**ANXA7 (Annexin), Felis catus**

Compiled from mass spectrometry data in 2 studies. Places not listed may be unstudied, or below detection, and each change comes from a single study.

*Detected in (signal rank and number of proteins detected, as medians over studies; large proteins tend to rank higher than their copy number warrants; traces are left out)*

oocytes [no. 200 of 3200 (1 study)]
connective tissue [no. 550 of 1800 (1 study)]
skeletal muscle [no. 1100 of 2100 (1 study)]